## Proteome of wild-type Streptantibioticus cattleyicolor (S. cattleya) cells exposed to beta-ethynylserine (rows 1–197 of 1970)

Streptomyces cattleya, now Streptantibioticus cattleyicolor, makes the alkyne amino acid beta-ethynylserine (βes) through its bes gene cluster, and it also makes fluorinated metabolites such as fluoroacetate and 4-fluorothreonine. Because βes resembles threonine, it can be mistakenly loaded onto tRNA and built into proteins at threonine positions. The bes cluster enzyme BesG edits such mischarged products. Here, wild-type cells from 7-day cultures were given extra βes through spent medium added during exponential growth, and their whole-cell proteins were measured.

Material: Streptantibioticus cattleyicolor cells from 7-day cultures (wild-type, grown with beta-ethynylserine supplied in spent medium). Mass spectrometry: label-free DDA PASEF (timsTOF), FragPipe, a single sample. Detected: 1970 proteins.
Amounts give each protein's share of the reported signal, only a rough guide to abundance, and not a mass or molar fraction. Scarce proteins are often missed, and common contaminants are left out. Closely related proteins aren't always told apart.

SCAT_0945, Fluoroacetaldehyde dehydrogenase — 13000 ppm
katG, Catalase-peroxidase — 12000 ppm
SCATT_39230, Uncharacterized protein — 12000 ppm
tuf, Elongation factor Tu — 12000 ppm
SCATT_39220, Aminoglycoside phosphotransferase — 12000 ppm
rpoC, DNA-directed RNA polymerase subunit beta' — 10000 ppm
SCATT_48320, Glutathione hydrolase proenzyme — 10000 ppm
groEL, Chaperonin GroEL — 9300 ppm
SCATT_16210, Serine protease — 8900 ppm
hmgA, Homogentisate 1,2-dioxygenase — 8800 ppm
SCATT_20360, PEP phosphonomutase-like protein — 8700 ppm
SCATT_p11780, 4-fluorothreonine transaldolase — 8300 ppm
SCATT_41540, Fluorinase — 7800 ppm
SCATT_08220, Oxidoreductase — 7400 ppm
SCATT_41490, Adenosylhomocysteinase — 7300 ppm
SCATT_08230, Uncharacterized protein — 7000 ppm
SCATT_39440, Succinate dehydrogenase flavoprotein subunit — 6800 ppm
SCATT_p08470, L-amino-acid oxidase — 6000 ppm
SCATT_p06180, Streptogrisin C — 5900 ppm
pepA, Probable cytosol aminopeptidase — 5800 ppm
SCATT_52920, Putative elongation factor — 5400 ppm
SCATT_11010, glyceraldehyde-3-phosphate dehydrogenase (phosphorylating) — 4900 ppm
SCATT_46630, Putative extracellular solute-binding receptor — 4800 ppm
SCATT_51040, Putative transcriptional regulator, Crp/Fnr family — 4700 ppm
SCATT_25620, Phosphate-binding protein — 4600 ppm
SCATT_39630, ABC transporter protein — 4600 ppm
SCATT_p09000, Putative methyltransferase — 4500 ppm
SCATT_19890, Sugar ABC transporter solute-binding protein — 4400 ppm
SCATT_03990, YceI family protein — 4300 ppm
SCATT_47300, Acyl-CoA dehydrogenase domain protein — 4200 ppm
SCATT_44710, Putative acyl CoA dehydrogenase — 4200 ppm
hppA, K(+)-insensitive pyrophosphate-energized proton pump — 4100 ppm
rpoB, DNA-directed RNA polymerase subunit beta — 4100 ppm
SCATT_p05450, phospholipase C — 4000 ppm
metK, S-adenosylmethionine synthase — 4000 ppm
SCATT_48360, Hydrolase — 3900 ppm
fusA, Elongation factor G — 3900 ppm
SCATT_p13630, Putative phage tail sheath protein — 3900 ppm
SCATT_42940, Aminopeptidase N — 3800 ppm
SCATT_13320, Extracellular solute-binding protein family 1 — 3700 ppm
SCATT_39430, Fumarate reductase iron-sulfur subunit — 3600 ppm
SCATT_00220, Prephenate dehydrogenase — 3600 ppm
SCATT_11250, 30S ribosomal protein S1 — 3600 ppm
besC, 4-chloro-allylglycine synthase — 3500 ppm
SCATT_48380, Dihydropyrimidinase — 3400 ppm
SCATT_14790, Stress protein — 3300 ppm
pnp, Polyribonucleotide nucleotidyltransferase — 3300 ppm
SCATT_17180, Cupin 4 family protein — 3200 ppm
rplL, Large ribosomal subunit protein bL12 — 3200 ppm
SCATT_p06340, Isocitrate dehydrogenase — 3200 ppm
pafA, Pup--protein ligase — 3100 ppm
SCATT_48730, Alpha-1,2-mannosidase — 3000 ppm
SCATT_42520, Probable enoyl-CoA hydratase EchA17 — 3000 ppm
SCATT_33160, Fructose-bisphosphate aldolase — 3000 ppm
SCATT_43270, D-3-phosphoglycerate dehydrogenase — 3000 ppm
eno, Enolase — 3000 ppm
xylA, Xylose isomerase — 3000 ppm
bioB, Biotin synthase — 2900 ppm
rpsE, Small ribosomal subunit protein uS5 — 2900 ppm
SCATT_17520, Aminopeptidase N — 2900 ppm
arc, AAA ATPase forming ring-shaped complexes — 2800 ppm
ilvC, Ketol-acid reductoisomerase (NADP(+)) — 2800 ppm
rpsF, Small ribosomal subunit protein bS6 — 2800 ppm
atpA, ATP synthase subunit alpha — 2700 ppm
tsf, Elongation factor Ts — 2700 ppm
SCATT_41100, AAA+ ATPase domain-containing protein — 2700 ppm
SCATT_p07160, Glycoside hydrolase family 38 — 2700 ppm
SCATT_13170, Glutamine synthetase — 2700 ppm
SCATT_41110, Metallophosphoesterase — 2700 ppm
rpsB, Small ribosomal subunit protein uS2 — 2600 ppm
SCATT_41140, ATP/GTP binding protein — 2600 ppm
SCATT_p08640, ABC transporter substrate-binding protein — 2600 ppm
SCATT_07480, N-acetylmuramoyl-L-alanine amidase — 2600 ppm
SCATT_p10320, Rv2525c-like glycoside hydrolase-like domain-containing protein — 2600 ppm
besD, L-lysine 4-chlorinase — 2500 ppm
acsA, Acetyl-coenzyme A synthetase — 2500 ppm
dnaK, Chaperone protein DnaK — 2500 ppm
SCATT_16400, S1 motif domain-containing protein — 2500 ppm
rpsS, Small ribosomal subunit protein uS19 — 2400 ppm
SCATT_37380, ornithine aminotransferase — 2400 ppm
tig, Trigger factor — 2400 ppm
SCATT_51500, Solute binding transport lipoprotein — 2400 ppm
uvrB, UvrABC system protein B — 2400 ppm
SCATT_15600, Pyruvate, phosphate dikinase — 2400 ppm
SCATT_13950, Putative zinc-binding dehydrogenase — 2400 ppm
SCATT_44950, beta-N-acetylhexosaminidase — 2300 ppm
rpsI, Small ribosomal subunit protein uS9 — 2300 ppm
SCATT_07240, Mannose-1-phosphate guanyltransferase — 2300 ppm
prcB, Proteasome subunit beta — 2300 ppm
atpD, ATP synthase subunit beta — 2300 ppm
SCATT_46620, Aconitate hydratase — 2300 ppm
SCATT_26010, Putative ATP-dependent Clp protease — 2100 ppm
SCATT_09280, Band 7 domain-containing protein — 2100 ppm
SCATT_11640, Mycothiol-dependent maleylpyruvate isomerase metal-binding domain-containing protein — 2100 ppm
SCATT_04520, Amidohydrolase 2 — 2000 ppm
SCATT_40980, Superoxide dismutase, Ni — 2000 ppm
serC, Phosphoserine aminotransferase — 2000 ppm
SCATT_03910, Plastocyanin-like domain-containing protein — 2000 ppm
mdh, Malate dehydrogenase — 2000 ppm
SCATT_p09940, Pyrolisin-like serine protease — 2000 ppm
SCATT_35990, 50S ribosomal protein L6 — 2000 ppm
SCATT_49690, 56kDa selenium binding protein — 2000 ppm
SCATT_40250, Molybdenum ABC transporter, periplasmic molybdate-binding protein — 1900 ppm
SCATT_54250, Uncharacterized protein — 1900 ppm
argJ, Arginine biosynthesis bifunctional protein ArgJ — 1900 ppm
SCATT_29380, Nucleoid-associated protein SCATT_29380 — 1900 ppm
rplP, Large ribosomal subunit protein uL16 — 1900 ppm
SCATT_13020, Dihydrolipoamide acetyltransferase component of pyruvate dehydrogenase complex — 1900 ppm
SCATT_47770, Malate synthase — 1800 ppm
SCATT_p09020, AMP-dependent synthetase/ligase domain-containing protein — 1800 ppm
SCATT_38400, pPIWI-RE RNaseH domain-containing protein — 1800 ppm
SCATT_09010, Serine-threonine protein kinase — 1800 ppm
rpoA, DNA-directed RNA polymerase subunit alpha — 1800 ppm
recA, Protein RecA — 1700 ppm
SCATT_28320, ArsC — 1700 ppm
SCATT_23850, citrate synthase (unknown stereospecificity) — 1700 ppm
SCATT_45150, histidine kinase — 1700 ppm
SCATT_11390, Putative 5'-nucleotidase — 1700 ppm
SCATT_37040, Uncharacterized protein — 1600 ppm
SCATT_14090, Maleylpyruvate isomerase family mycothiol-dependent enzyme — 1600 ppm
SCATT_06900, 3-oxoacyl-ACP reductase — 1600 ppm
SCATT_p09030, Putative beta-lactam synthetase — 1600 ppm
SCATT_51870, Glutamine synthetase — 1600 ppm
SCATT_15640, AB hydrolase-1 domain-containing protein — 1600 ppm
SCATT_37740, Thymidine phosphorylase — 1600 ppm
SCATT_36530, Inositol-5-monophosphate dehydrogenase — 1600 ppm
SCATT_46670, Solute-binding protein — 1600 ppm
SCATT_03050, Cytochrome P450 — 1600 ppm
ppc, Phosphoenolpyruvate carboxylase — 1600 ppm
secA, Protein translocase subunit SecA — 1600 ppm
rplD, Large ribosomal subunit protein uL4 — 1600 ppm
rpsH, Small ribosomal subunit protein uS8 — 1500 ppm
SCATT_p09090, Putative hydroxylase — 1500 ppm
SCATT_41150, Alpha-ketoglutarate decarboxylase — 1500 ppm
rplQ, Large ribosomal subunit protein bL17 — 1500 ppm
hisF, Imidazole glycerol phosphate synthase subunit HisF — 1500 ppm
SCATT_18930, Aminopeptidase N — 1500 ppm
SCATT_37930, Aldehyde dehydrogenase — 1500 ppm
SCATT_51880, Phenylacetaldehyde dehydrogenase — 1500 ppm
SCATT_19950, Putative NAD-glutamate dehydrogenase — 1500 ppm
gltX, Glutamate--tRNA ligase — 1500 ppm
SCATT_14820, Pyruvate dehydrogenase E1 component — 1500 ppm
SCATT_42050, Probable acetyl-CoA acetyltransferase — 1500 ppm
SCATT_p13680, Hydrolytic protein — 1500 ppm
rplC, Large ribosomal subunit protein uL3 — 1500 ppm
rpmA, Large ribosomal subunit protein bL27 — 1400 ppm
thnK, 2-(S-pantetheinyl)-carbapenam-3-carboxylate methyltransferase — 1400 ppm
SCATT_31720, Flotillin — 1400 ppm
SCATT_p08960, Putative cysteine transferase — 1400 ppm
SCATT_30530, 3-hydroxy-acyl-CoA dehydrogenase — 1400 ppm
infB, Translation initiation factor IF-2 — 1400 ppm
SCATT_09690, Alanine dehydrogenase — 1400 ppm
SCATT_26400, UPF0145 protein SCATT_26400 — 1400 ppm
SCATT_00960, Bulb-type lectin domain-containing protein — 1400 ppm
SCATT_38040, biotin carboxylase — 1400 ppm
SCATT_44650, methylmalonate-semialdehyde dehydrogenase (CoA acylating) — 1400 ppm
SCATT_34780, NADH-quinone oxidoreductase — 1400 ppm
glyA, Serine hydroxymethyltransferase — 1400 ppm
SCATT_10910, Transketolase — 1400 ppm
SCATT_42020, Cellulose-binding protein — 1400 ppm
SCATT_p02770, Dihydrodipicolinate synthase — 1400 ppm
rplI, Large ribosomal subunit protein bL9 — 1400 ppm
SCATT_10440, Cob(I)yrinic acid a,c-diamide adenosyltransferase — 1400 ppm
SCATT_02820, Secreted protein — 1300 ppm
rplY, Large ribosomal subunit protein bL25 — 1300 ppm
pdxS, Pyridoxal 5'-phosphate synthase subunit PdxS — 1300 ppm
SCATT_36630, succinate-semialdehyde dehydrogenase (NADP(+)) — 1300 ppm
SCATT_30370, Dihydrolipoamide acetyltransferase component of pyruvate dehydrogenase complex — 1300 ppm
SCATT_09890, Secreted protein — 1300 ppm
SCATT_14470, Cytochrome P450 hydroxylase — 1300 ppm
SCATT_14190, Aldehyde dehydrogenase — 1300 ppm
SCATT_p00010, Superfamily I DNA and RNA helicase-like protein — 1300 ppm
SCATT_09100, MaoC-like domain-containing protein — 1300 ppm
SCATT_28800, GatB/YqeY domain-containing protein — 1300 ppm
SCATT_38570, Endoribonuclease L-PSP — 1300 ppm
SCATT_15970, Tricorn protease homolog — 1300 ppm
gyrB, DNA gyrase subunit B — 1300 ppm
glgB, 1,4-alpha-glucan branching enzyme GlgB — 1300 ppm
rho, Transcription termination factor Rho — 1300 ppm
SCATT_03310, fumarylacetoacetase — 1300 ppm
SCATT_48690, Mannosyl-oligosaccharide alpha-1,2-mannosidase — 1200 ppm
SCATT_50690, DUF427 domain-containing protein — 1200 ppm
fumC, Fumarate hydratase class II — 1200 ppm
SCATT_09800, Histone — 1200 ppm
SCATT_51890, Short chain dehydrogenase — 1200 ppm
ahcY, Adenosylhomocysteinase — 1200 ppm
SCATT_p09010, Putative oxidoreductase — 1200 ppm
pgk, Phosphoglycerate kinase — 1200 ppm
tpx, Thiol peroxidase — 1200 ppm
SCATT_p11640, Glutamate decarboxylase — 1200 ppm
SCATT_24640, Putative maltose/cellubiose ABC transporter ATP-binding subunit — 1200 ppm
SCATT_p11510, Peptidase M55 D-aminopeptidase — 1200 ppm
SCATT_37680, Lipoprotein — 1200 ppm
SCATT_p06000, Ricin B lectin — 1200 ppm
rpsP, Small ribosomal subunit protein bS16 — 1200 ppm
SCATT_36440, Dehydrogenase — 1200 ppm
SCATT_48370, alanine--glyoxylate transaminase — 1200 ppm

The fluorometabolite pathway ranks near the top of the list: fluorinase, fluoroacetaldehyde dehydrogenase and 4-fluorothreonine transaldolase sit alongside elongation factor Tu, GroEL and RNA polymerase. The βes pathway enzyme BesC, a 4-chloro-allylglycine synthase, is also among the more abundant proteins. Secreted enzymes such as streptogrisin C and several solute-binding proteins also appear.